# Canis lupus CCDC47 Coiled-coil domain containing 47

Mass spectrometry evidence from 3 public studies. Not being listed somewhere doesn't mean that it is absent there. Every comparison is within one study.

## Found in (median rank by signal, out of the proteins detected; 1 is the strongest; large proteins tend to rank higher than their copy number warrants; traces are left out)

* endothelial colony-forming cells: rank 1600 of 7200 (1 study)
* mammary tumor: rank 1300 of 2000 (1 study)

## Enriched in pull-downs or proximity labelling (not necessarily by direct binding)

* anti-GFP pull-downs from MDCK-C7 cells expressing tagged human claudins or GFP; claudin 10b pull-down vs GFP alone: 3x (n=4)
* anti-GFP pull-downs from MDCK-C7 cells expressing tagged human claudins or GFP; claudin 12 pull-down vs GFP alone: 2.7x (n=4)